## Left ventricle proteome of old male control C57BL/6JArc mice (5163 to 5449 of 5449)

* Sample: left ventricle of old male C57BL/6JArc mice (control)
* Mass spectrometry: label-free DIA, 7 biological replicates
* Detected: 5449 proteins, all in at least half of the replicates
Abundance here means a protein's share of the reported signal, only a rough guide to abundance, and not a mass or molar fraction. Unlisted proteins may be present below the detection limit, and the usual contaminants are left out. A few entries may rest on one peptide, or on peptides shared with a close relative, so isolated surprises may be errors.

Abra (Actin-binding Rho-activating protein): 1.3 ppm, detected in 6 of 7; Cttnbp2nl (CTTNBP2 N-terminal-like protein): 1.3 ppm; Man2b2 (Epididymis-specific alpha-mannosidase): 1.3 ppm, detected in 6 of 7; Dbn1 (Drebrin): 1.3 ppm, detected in 6 of 7; Masp1 (Mannan-binding lectin serine protease 1): 1.3 ppm; Kcnk3 (Potassium channel subfamily K member 3): 1.3 ppm, detected in 6 of 7; Agtpbp1 (Cytosolic carboxypeptidase 1): 1.3 ppm, detected in 5 of 7; Tpd52l1 (Tumor protein D53): 1.3 ppm, detected in 6 of 7; Poglut3 (Protein O-glucosyltransferase 3): 1.3 ppm, detected in 5 of 7; Myl6b (Myosin light chain 6B): 1.3 ppm, detected in 4 of 7; R3hdm2 (R3H domain-containing protein 2): 1.3 ppm, detected in 5 of 7; Sbf2 (Myotubularin-related protein 13): 1.3 ppm, detected in 6 of 7; Cherp (Calcium homeostasis endoplasmic reticulum protein): 1.3 ppm, detected in 5 of 7; Wdtc1 (WD and tetratricopeptide repeats protein 1): 1.3 ppm, detected in 6 of 7; Smad1 (Mothers against decapentaplegic homolog 1): 1.3 ppm, detected in 4 of 7; Carns1 (Carnosine synthase 1): 1.3 ppm, detected in 6 of 7; Nbea (Neurobeachin): 1.3 ppm, detected in 6 of 7; Atat1 (Alpha-tubulin N-acetyltransferase 1): 1.3 ppm, detected in 4 of 7; Srrm1 (Serine/arginine repetitive matrix protein 1): 1.3 ppm, detected in 6 of 7; Brd4 (Bromodomain-containing protein 4): 1.3 ppm, detected in 4 of 7; Crtc3 (CREB-regulated transcription coactivator 3): 1.3 ppm, detected in 5 of 7; Ctnnbip1 (Beta-catenin-interacting protein 1): 1.3 ppm, detected in 4 of 7; Rrp12 (RRP12-like protein): 1.3 ppm, detected in 5 of 7.
Mt2 (Metallothionein-2): 1.3 ppm, detected in 6 of 7; Parp10 (Protein mono-ADP-ribosyltransferase PARP10): 1.3 ppm, detected in 4 of 7; Tpsb2 (Tryptase beta-2): 1.3 ppm, detected in 4 of 7; Dpp7 (Dipeptidyl peptidase 2): 1.3 ppm, detected in 4 of 7; Ybx2 (Y-box-binding protein 2): 1.2 ppm; Yy1 (Transcriptional repressor protein YY1): 1.2 ppm, detected in 6 of 7; Slc25a26 (Mitochondrial S-adenosylmethionine carrier protein): 1.2 ppm, detected in 6 of 7; Hdac11 (Histone deacetylase 11): 1.2 ppm, detected in 4 of 7; Vcam1 (Vascular cell adhesion protein 1): 1.2 ppm, detected in 4 of 7; Rfesd (Rieske domain-containing protein): 1.2 ppm; Rab23 (Ras-related protein Rab-23): 1.2 ppm, detected in 4 of 7; Ube3b (Ubiquitin-protein ligase E3B): 1.2 ppm; Supt6h (Transcription elongation factor SPT6): 1.2 ppm, detected in 5 of 7; Acsl5 (Long-chain-fatty-acid--CoA ligase 5): 1.2 ppm, detected in 4 of 7; Kct2 (Keratinocyte-associated transmembrane protein 2): 1.2 ppm, detected in 4 of 7; Wnk2 (Serine/threonine-protein kinase WNK2): 1.2 ppm; Mfap1a/Mfap1b (Microfibrillar-associated protein 1A): 1.2 ppm, detected in 4 of 7; Fuom (Fucose mutarotase): 1.2 ppm, detected in 5 of 7; Sash1 (SAM and SH3 domain-containing protein 1): 1.2 ppm, detected in 6 of 7; Apcs (Serum amyloid P-component): 1.2 ppm, detected in 4 of 7; Slc25a33 (Solute carrier family 25 member 33): 1.2 ppm, detected in 5 of 7; Rbm26 (RNA-binding protein 26): 1.2 ppm, detected in 6 of 7; Arl6ip1 (ADP-ribosylation factor-like protein 6-interacting protein 1): 1.2 ppm, detected in 5 of 7.
Strip1 (Striatin-interacting protein 1): 1.2 ppm, detected in 4 of 7; Fibp (Acidic fibroblast growth factor intracellular-binding protein): 1.2 ppm, detected in 6 of 7; Tgoln1 (Trans-Golgi network integral membrane protein 1): 1.2 ppm, detected in 5 of 7; Cul4b (Cullin-4B): 1.2 ppm; Dgka (Diacylglycerol kinase alpha): 1.2 ppm, detected in 5 of 7; Rtf1 (RNA polymerase-associated protein RTF1 homolog): 1.2 ppm, detected in 4 of 7; Commd4 (COMM domain-containing protein 4): 1.2 ppm; Ctc1 (CST complex subunit CTC1): 1.2 ppm, detected in 4 of 7; Ugt1a7 (UDP-glucuronosyltransferase 1A7): 1.2 ppm, detected in 4 of 7; Trmt2a (tRNA (uracil-5-)-methyltransferase homolog A): 1.2 ppm, detected in 5 of 7; Sting1 (Stimulator of interferon genes protein): 1.2 ppm, detected in 4 of 7; Gm12250 (Interferon-gamma-inducible GTPase 10): 1.2 ppm, detected in 4 of 7; Pik3r4 (Phosphoinositide 3-kinase regulatory subunit 4): 1.2 ppm, detected in 4 of 7; Fer (Tyrosine-protein kinase Fer): 1.1 ppm, detected in 4 of 7; Tango6 (Transport and Golgi organization protein 6 homolog): 1.1 ppm, detected in 4 of 7; Tfcp2 (Alpha-globin transcription factor CP2): 1.1 ppm, detected in 4 of 7; Casp9 (Caspase-9): 1.1 ppm, detected in 5 of 7; Klhl21 (Kelch-like protein 21): 1.1 ppm, detected in 6 of 7; Decr2 (Peroxisomal 2,4-dienoyl-CoA reductase [(3E)-enoyl-CoA-producing]): 1.1 ppm, detected in 4 of 7; Safb2 (Scaffold attachment factor B2): 1.1 ppm, detected in 4 of 7; Ncdn (Neurochondrin): 1.1 ppm, detected in 5 of 7; Casp8 (Caspase-8): 1.1 ppm, detected in 4 of 7; Csf1r (Macrophage colony-stimulating factor 1 receptor): 1.1 ppm, detected in 5 of 7.
Dnajc21 (DnaJ homolog subfamily C member 21): 1.1 ppm; Pvalb (Parvalbumin alpha): 1.1 ppm, detected in 5 of 7; Impdh1 (Inosine-5'-monophosphate dehydrogenase 1): 1.1 ppm, detected in 4 of 7; Cybc1 (Cytochrome b-245 chaperone 1): 1.1 ppm, detected in 5 of 7; Dmxl2 (DmX-like protein 2): 1.1 ppm, detected in 4 of 7; Ptprc (Receptor-type tyrosine-protein phosphatase C): 1.1 ppm, detected in 4 of 7; Mta1 (Metastasis-associated protein MTA1): 1.1 ppm, detected in 5 of 7; Rab27b (Ras-related protein Rab-27B): 1.1 ppm, detected in 4 of 7; Cdc42se2 (CDC42 small effector protein 2): 1.1 ppm, detected in 4 of 7; Adam9 (Disintegrin and metalloproteinase domain-containing protein 9): 1.1 ppm, detected in 6 of 7; Ranbp10 (Ran-binding protein 10): 1.1 ppm, detected in 5 of 7; Prmt9 (Protein arginine N-methyltransferase 9): 1.1 ppm, detected in 5 of 7; Xpot (Exportin-T): 1.1 ppm, detected in 5 of 7; Nckipsd (NCK-interacting protein with SH3 domain): 1.1 ppm; Q5EBG8 (Uncharacterized protein C1orf50 homolog): 1.1 ppm, detected in 4 of 7; Igsf1 (Immunoglobulin superfamily member 1): 1.1 ppm; Ppp4r3a (Serine/threonine-protein phosphatase 4 regulatory subunit 3A): 1 ppm, detected in 5 of 7; Rusc1 (AP-4 complex accessory subunit RUSC1): 1 ppm, detected in 5 of 7; Nat2 (Arylamine N-acetyltransferase 2): 1 ppm, detected in 4 of 7; Rgs10 (Regulator of G-protein signaling 10): 1 ppm, detected in 6 of 7; Mcrip1 (Mapk-regulated corepressor-interacting protein 1): 1 ppm, detected in 4 of 7; Mapda (N6-Methyl-AMP deaminase): 1 ppm, detected in 4 of 7; Smg8 (Nonsense-mediated mRNA decay factor SMG8): 1 ppm, detected in 4 of 7.
Birc2 (Baculoviral IAP repeat-containing protein 2): 1 ppm, detected in 5 of 7; Casp7 (Caspase-7): 1 ppm, detected in 5 of 7; Osbpl10 (Oxysterol-binding protein-related protein 10): 1 ppm, detected in 4 of 7; Ano1 (Anoctamin-1): 1 ppm, detected in 4 of 7; Mon1a (Vacuolar fusion protein MON1 homolog A): 1 ppm, detected in 4 of 7; Ythdf2 (YTH domain-containing family protein 2): 1 ppm, detected in 6 of 7; Kdsr (3-ketodihydrosphingosine reductase): 1 ppm; Klhdc4 (Kelch domain-containing protein 4): 1 ppm, detected in 4 of 7; Reep1 (Receptor expression-enhancing protein 1): 1 ppm, detected in 4 of 7; Pros1 (Vitamin K-dependent protein S): 1 ppm, detected in 6 of 7; Papss1 (Bifunctional 3'-phosphoadenosine 5'-phosphosulfate synthase 1): 0.99 ppm, detected in 4 of 7; Ifi30 (Gamma-interferon-inducible lysosomal thiol reductase): 0.99 ppm, detected in 6 of 7; Armh3 (Armadillo-like helical domain-containing protein 3): 0.98 ppm, detected in 5 of 7; Rb1cc1 (RB1-inducible coiled-coil protein 1): 0.98 ppm, detected in 6 of 7; Apbb2 (Amyloid beta precursor protein binding family B member 2): 0.98 ppm, detected in 4 of 7; Dpf2 (Zinc finger protein ubi-d4): 0.98 ppm, detected in 5 of 7; P33monox (Putative monooxygenase p33MONOX): 0.98 ppm, detected in 6 of 7; Stn1 (CST complex subunit STN1): 0.97 ppm, detected in 4 of 7; Reps1 (RalBP1-associated Eps domain-containing protein 1): 0.97 ppm, detected in 4 of 7; Nop16 (Nucleolar protein 16): 0.97 ppm, detected in 5 of 7; Fam120b (Constitutive coactivator of peroxisome proliferator-activated receptor gamma): 0.97 ppm, detected in 5 of 7; Nostrin (Nostrin): 0.97 ppm, detected in 4 of 7; Micu2 (Calcium uptake protein 2, mitochondrial): 0.96 ppm, detected in 4 of 7.
Znfx1 (NFX1-type zinc finger-containing protein 1): 0.96 ppm, detected in 4 of 7; Dhps (Deoxyhypusine synthase): 0.96 ppm, detected in 6 of 7; Slc12a5 (Solute carrier family 12 member 5): 0.96 ppm, detected in 4 of 7; Folr2 (Folate receptor beta): 0.96 ppm, detected in 4 of 7; Napepld (N-acyl-phosphatidylethanolamine-hydrolyzing phospholipase D): 0.95 ppm, detected in 4 of 7; Alg14 (UDP-N-acetylglucosamine transferase subunit ALG14): 0.95 ppm, detected in 6 of 7; Pde4dip (Myomegalin): 0.94 ppm, detected in 5 of 7; Trim16 (Tripartite motif-containing protein 16): 0.94 ppm, detected in 5 of 7; Cers2 (Ceramide synthase 2): 0.94 ppm, detected in 4 of 7; Lysmd2 (LysM and putative peptidoglycan-binding domain-containing protein 2): 0.93 ppm, detected in 4 of 7; Cwf19l1 (CWF19-like protein 1): 0.93 ppm, detected in 5 of 7; Alkbh5 (RNA demethylase ALKBH5): 0.93 ppm, detected in 6 of 7; Vps37a (Vacuolar protein sorting-associated protein 37A): 0.92 ppm, detected in 4 of 7; Qsox2 (Sulfhydryl oxidase 2): 0.92 ppm, detected in 4 of 7; Lrch3 (DISP complex protein LRCH3): 0.91 ppm, detected in 4 of 7; Znf638 (Zinc finger protein 638): 0.91 ppm, detected in 5 of 7; Deptor (DEP domain-containing mTOR-interacting protein): 0.9 ppm, detected in 4 of 7; F3 (Tissue factor): 0.9 ppm, detected in 4 of 7; Cep85l (Centrosomal protein of 85 kDa-like): 0.9 ppm, detected in 4 of 7; Zc3h4 (Zinc finger CCCH domain-containing protein 4): 0.89 ppm, detected in 6 of 7; Dpp4 (Dipeptidyl peptidase 4): 0.89 ppm, detected in 4 of 7; Aph1a (Gamma-secretase subunit APH-1A): 0.88 ppm, detected in 4 of 7; Stmp1 (Short transmembrane mitochondrial protein 1): 0.88 ppm, detected in 6 of 7.
Ushbp1 (Harmonin-binding protein USHBP1): 0.88 ppm, detected in 5 of 7; Polr1c (DNA-directed RNA polymerases I and III subunit RPAC1): 0.87 ppm, detected in 4 of 7; Pbx1 (Pre-B-cell leukemia transcription factor 1): 0.87 ppm, detected in 5 of 7; Mreg (Melanoregulin): 0.87 ppm, detected in 4 of 7; Mrpl52 (Large ribosomal subunit protein mL52): 0.87 ppm, detected in 6 of 7; Sumf2 (Inactive C-alpha-formylglycine-generating enzyme 2): 0.87 ppm, detected in 4 of 7; Pitpnm1 (Membrane-associated phosphatidylinositol transfer protein 1): 0.86 ppm, detected in 4 of 7; Ttl (Tubulin--tyrosine ligase): 0.86 ppm, detected in 4 of 7; C2cd2 (C2 domain-containing protein 2): 0.86 ppm, detected in 4 of 7; Plxna2 (Plexin-A2): 0.86 ppm, detected in 6 of 7; Tmf1 (TATA element modulatory factor): 0.85 ppm, detected in 6 of 7; Atl1 (Atlastin-1): 0.85 ppm, detected in 6 of 7; Ncald (Neurocalcin-delta): 0.84 ppm, detected in 6 of 7; Ube2l6 (Ubiquitin/ISG15-conjugating enzyme E2 L6): 0.84 ppm, detected in 4 of 7; Vezt (Vezatin): 0.84 ppm, detected in 6 of 7; Asb15 (Ankyrin repeat and SOCS box protein 15): 0.83 ppm, detected in 4 of 7; Yipf6 (Protein YIPF6): 0.83 ppm, detected in 5 of 7; Rab32 (Ras-related protein Rab-32): 0.83 ppm, detected in 4 of 7; Kif14 (Kinesin-like protein KIF14): 0.83 ppm, detected in 4 of 7; Stk11ip (Serine/threonine-protein kinase 11-interacting protein): 0.82 ppm, detected in 4 of 7; Nudt15 (Nucleotide triphosphate diphosphatase NUDT15): 0.82 ppm, detected in 4 of 7; Pdxp (Chronophin): 0.82 ppm, detected in 5 of 7; Tbc1d7 (TBC1 domain family member 7): 0.81 ppm, detected in 5 of 7.
Arap1 (Arf-GAP with Rho-GAP domain, ANK repeat and PH domain-containing protein 1): 0.81 ppm, detected in 5 of 7; Cd14 (Monocyte differentiation antigen CD14): 0.8 ppm, detected in 6 of 7; Tram1 (Translocating chain-associated membrane protein 1): 0.8 ppm, detected in 4 of 7; Rp2 (Protein XRP2): 0.8 ppm, detected in 4 of 7; Adnp (Activity-dependent neuroprotector homeobox protein): 0.79 ppm, detected in 4 of 7; Casz1 (Zinc finger protein castor homolog 1): 0.79 ppm, detected in 4 of 7; Morf4l1 (Mortality factor 4-like protein 1): 0.79 ppm, detected in 5 of 7; Mfsd6 (Major facilitator superfamily domain-containing protein 6): 0.78 ppm, detected in 5 of 7; Pla2g15 (Lysosomal phospholipase A and acyltransferase): 0.78 ppm, detected in 4 of 7; Saysd1 (SAYSvFN domain-containing protein 1): 0.77 ppm, detected in 4 of 7; Alg11 (GDP-Man:Man(3)GlcNAc(2)-PP-Dol alpha-1,2-mannosyltransferase): 0.76 ppm, detected in 4 of 7; Dph1 (2-(3-amino-3-carboxypropyl)histidine synthase subunit 1): 0.76 ppm, detected in 4 of 7; Cmc4 (Cx9C motif-containing protein 4): 0.75 ppm, detected in 6 of 7; Nf1 (Neurofibromin): 0.75 ppm, detected in 5 of 7; Pik3ip1 (Phosphoinositide-3-kinase-interacting protein 1): 0.75 ppm, detected in 4 of 7; Asap2 (Arf-GAP with SH3 domain, ANK repeat and PH domain-containing protein 2): 0.75 ppm, detected in 4 of 7; Thoc7 (THO complex subunit 7 homolog): 0.74 ppm, detected in 4 of 7; Riox2 (Ribosomal oxygenase 2): 0.74 ppm, detected in 5 of 7; Pawr (PRKC apoptosis WT1 regulator protein): 0.73 ppm, detected in 4 of 7; Tnik (Traf2 and NCK-interacting protein kinase): 0.73 ppm, detected in 4 of 7; Tek (Angiopoietin-1 receptor): 0.73 ppm, detected in 4 of 7; Thoc1 (THO complex subunit 1): 0.73 ppm, detected in 4 of 7; Srgap2 (SLIT-ROBO Rho GTPase-activating protein 2): 0.73 ppm, detected in 4 of 7.
Zhx2 (Zinc fingers and homeoboxes protein 2): 0.72 ppm, detected in 4 of 7; Tfec (Transcription factor EC): 0.71 ppm, detected in 6 of 7; Poldip3 (Polymerase delta-interacting protein 3): 0.71 ppm, detected in 4 of 7; Mospd2 (Motile sperm domain-containing protein 2): 0.71 ppm, detected in 4 of 7; C9orf72 (Guanine nucleotide exchange factor C9orf72 homolog): 0.7 ppm, detected in 4 of 7; Wdr11 (WD repeat-containing protein 11): 0.7 ppm, detected in 5 of 7; Sptlc1 (Serine palmitoyltransferase 1): 0.7 ppm, detected in 4 of 7; Tle5 (TLE family member 5): 0.7 ppm, detected in 5 of 7; Ttc32 (Tetratricopeptide repeat protein 32): 0.69 ppm, detected in 6 of 7; Ecd (Protein ecdysoneless homolog): 0.69 ppm, detected in 4 of 7; Cep170 (Centrosomal protein of 170 kDa): 0.69 ppm, detected in 5 of 7; Renbp (N-acylglucosamine 2-epimerase): 0.69 ppm, detected in 5 of 7; Stx2 (Syntaxin-2): 0.68 ppm, detected in 4 of 7; Pla2g12a (Group XIIA secretory phospholipase A2): 0.68 ppm, detected in 6 of 7; Fas (Tumor necrosis factor receptor superfamily member 6): 0.68 ppm, detected in 4 of 7; Vamp4 (Vesicle-associated membrane protein 4): 0.68 ppm, detected in 4 of 7; Mtmr6 (Phosphatidylinositol-3,5-bisphosphate 3-phosphatase MTMR6): 0.67 ppm, detected in 4 of 7; Snx16 (Sorting nexin-16): 0.67 ppm, detected in 5 of 7; Atrx (Transcriptional regulator ATRX): 0.67 ppm, detected in 6 of 7; Fbxw11 (F-box/WD repeat-containing protein 11): 0.67 ppm, detected in 4 of 7; Ttc5 (Tetratricopeptide repeat protein 5): 0.66 ppm, detected in 4 of 7; Sparcl1 (SPARC-like protein 1): 0.66 ppm, detected in 4 of 7; Plxna1 (Plexin-A1): 0.66 ppm, detected in 5 of 7.
Gpat4 (Glycerol-3-phosphate acyltransferase 4): 0.66 ppm, detected in 5 of 7; Trit1 (tRNA dimethylallyltransferase): 0.65 ppm, detected in 5 of 7; Lynx1 (Ly-6/neurotoxin-like protein 1): 0.65 ppm, detected in 5 of 7; Gnl3 (Guanine nucleotide-binding protein-like 3): 0.65 ppm, detected in 4 of 7; F8a1 (40-kDa huntingtin-associated protein): 0.64 ppm, detected in 4 of 7; Shroom3 (Protein Shroom3): 0.63 ppm, detected in 5 of 7; Ikbip (Inhibitor of nuclear factor kappa-B kinase-interacting protein): 0.63 ppm, detected in 4 of 7; Pank2 (Pantothenate kinase 2, mitochondrial): 0.63 ppm, detected in 6 of 7; Thap11 (THAP domain-containing protein 11): 0.63 ppm, detected in 5 of 7; Becn1 (Beclin-1): 0.63 ppm, detected in 4 of 7; Mgat1 (Alpha-1,3-mannosyl-glycoprotein 2-beta-N-acetylglucosaminyltransferase): 0.62 ppm, detected in 4 of 7; Fgf13 (Fibroblast growth factor 13): 0.62 ppm, detected in 4 of 7; Ccdc85c (Coiled-coil domain-containing protein 85C): 0.62 ppm, detected in 6 of 7; Enpp3 (Ectonucleotide pyrophosphatase/phosphodiesterase family member 3): 0.62 ppm, detected in 4 of 7; Ddx20 (Probable ATP-dependent RNA helicase DDX20): 0.61 ppm, detected in 4 of 7; Cemip2 (Cell surface hyaluronidase): 0.61 ppm, detected in 4 of 7; Arsb (Arylsulfatase B): 0.6 ppm, detected in 4 of 7; Sh3bp1 (SH3 domain-binding protein 1): 0.6 ppm, detected in 5 of 7; Itga9 (Integrin alpha-9): 0.6 ppm, detected in 5 of 7; Asf1a (Histone chaperone ASF1A): 0.6 ppm, detected in 4 of 7; Dock7 (Dedicator of cytokinesis protein 7): 0.6 ppm, detected in 4 of 7; Usp16 (Ubiquitin carboxyl-terminal hydrolase 16): 0.59 ppm, detected in 5 of 7; Rfc3 (Replication factor C subunit 3): 0.58 ppm, detected in 4 of 7.
Iqcj-Schip1/Schip1 (IQCJ-SCHIP1 readthrough transcript protein): 0.57 ppm, detected in 4 of 7; Map4k3 (Mitogen-activated protein kinase kinase kinase kinase 3): 0.57 ppm, detected in 4 of 7; Tbl1x (F-box-like/WD repeat-containing protein TBL1X): 0.56 ppm, detected in 4 of 7; Ccdc91 (Coiled-coil domain-containing protein 91): 0.56 ppm, detected in 4 of 7; Rnf170 (E3 ubiquitin-protein ligase RNF170): 0.56 ppm, detected in 4 of 7; Asb11 (Ankyrin repeat and SOCS box protein 11): 0.56 ppm, detected in 4 of 7; Nppb (Natriuretic peptides B): 0.56 ppm, detected in 5 of 7; Srr (Serine racemase): 0.55 ppm, detected in 5 of 7; Stx5 (Syntaxin-5): 0.55 ppm, detected in 4 of 7; Papola (Poly(A) polymerase alpha): 0.55 ppm, detected in 5 of 7; Pgap1 (GPI inositol-deacylase): 0.54 ppm, detected in 4 of 7; Ints3 (Integrator complex subunit 3): 0.54 ppm, detected in 4 of 7; Cpsf3 (Cleavage and polyadenylation specificity factor subunit 3): 0.54 ppm, detected in 4 of 7; Kiaa1671 (Uncharacterized protein KIAA1671): 0.53 ppm, detected in 4 of 7; R3hcc1 (R3H and coiled-coil domain-containing protein 1): 0.53 ppm, detected in 4 of 7; Hexim1 (Protein HEXIM1): 0.52 ppm, detected in 4 of 7; Nelfe (Negative elongation factor E): 0.52 ppm, detected in 4 of 7; Ccdc69 (Coiled-coil domain-containing protein 69): 0.52 ppm, detected in 4 of 7; Rab31 (Ras-related protein Rab-31): 0.52 ppm, detected in 4 of 7; Ulk1 (Serine/threonine-protein kinase ULK1): 0.51 ppm, detected in 4 of 7; Fhip2a (FHF complex subunit HOOK interacting protein 2A): 0.51 ppm, detected in 6 of 7; Ctbs (Di-N-acetylchitobiase): 0.51 ppm, detected in 5 of 7; Minpp1 (Multiple inositol polyphosphate phosphatase 1): 0.5 ppm, detected in 6 of 7.
Taok2 (Serine/threonine-protein kinase TAO2): 0.5 ppm, detected in 4 of 7; B4galt1 (Beta-1,4-galactosyltransferase 1): 0.5 ppm, detected in 4 of 7; Ilkap (Integrin-linked kinase-associated serine/threonine phosphatase 2C): 0.49 ppm, detected in 5 of 7; Wdr59 (GATOR2 complex protein WDR59): 0.49 ppm, detected in 4 of 7; Sfrp1 (Secreted frizzled-related protein 1): 0.48 ppm, detected in 4 of 7; Lrmda (Leucine-rich melanocyte differentiation-associated protein): 0.48 ppm, detected in 4 of 7; Daglb (Diacylglycerol lipase-beta): 0.47 ppm, detected in 4 of 7; Zfyve16 (Zinc finger FYVE domain-containing protein 16): 0.47 ppm, detected in 4 of 7; Tmem222 (Transmembrane protein 222): 0.47 ppm, detected in 6 of 7; Cnnm3 (Metal transporter CNNM3): 0.47 ppm, detected in 4 of 7; Eepd1 (Endonuclease/exonuclease/phosphatase family domain-containing protein 1): 0.46 ppm, detected in 4 of 7; Nelfcd (Negative elongation factor D): 0.46 ppm, detected in 4 of 7; Fgd5 (FYVE, RhoGEF and PH domain-containing protein 5): 0.46 ppm, detected in 4 of 7; Camlg (Guided entry of tail-anchored proteins factor CAMLG): 0.46 ppm, detected in 4 of 7; Akap5 (A-kinase anchor protein 5): 0.45 ppm, detected in 4 of 7; Tmed3 (Transmembrane emp24 domain-containing protein 3): 0.45 ppm, detected in 4 of 7; Tbc1d10a (TBC1 domain family member 10A): 0.44 ppm, detected in 4 of 7; Jtb (Protein JTB): 0.44 ppm, detected in 4 of 7; Znrf2 (E3 ubiquitin-protein ligase ZNRF2): 0.43 ppm, detected in 4 of 7; Elp2 (Elongator complex protein 2): 0.41 ppm, detected in 4 of 7; Basp1 (Brain acid soluble protein 1): 0.4 ppm, detected in 4 of 7; Sfr1 (Swi5-dependent recombination DNA repair protein 1 homolog): 0.39 ppm, detected in 5 of 7; Nucb2 (Nucleobindin-2): 0.38 ppm, detected in 4 of 7.
Rbm4b (RNA-binding protein 4B): 0.37 ppm, detected in 5 of 7; Srd5a3 (Polyprenal reductase): 0.36 ppm, detected in 4 of 7; Trmt1l (tRNA (guanine(27)-N(2))-dimethyltransferase): 0.35 ppm, detected in 4 of 7; Stat2 (Signal transducer and activator of transcription 2): 0.34 ppm, detected in 4 of 7; Phip (PH-interacting protein): 0.34 ppm, detected in 4 of 7; Mettl13 (eEF1A lysine and N-terminal methyltransferase): 0.32 ppm, detected in 4 of 7; Cyfip2 (Cytoplasmic FMR1-interacting protein 2): 0.27 ppm, detected in 4 of 7; Mpp2 (MAGUK p55 subfamily member 2): 0.27 ppm, detected in 4 of 7; Tspan14 (Tetraspanin-14): 0.26 ppm, detected in 4 of 7; Cth (Cystathionine gamma-lyase): 0.24 ppm, detected in 4 of 7; Emcn (Endomucin): 0.11 ppm, detected in 4 of 7.